## Oryza sativa Os09g0471900 Os09g0471900 protein [A3BZT9]

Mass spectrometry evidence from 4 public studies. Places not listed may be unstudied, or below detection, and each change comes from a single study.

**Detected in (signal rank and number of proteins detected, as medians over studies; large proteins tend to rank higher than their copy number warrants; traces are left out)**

• leaf | #3500 of 7500 (3 studies, 2900 to 3500)
• shoot | #2900 of 4300 (1 study)
• seed | #4000 of 6000 (1 study)

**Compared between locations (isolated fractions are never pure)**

• Oryza sativa; seed vs leaf: 1.5× lower (n=3)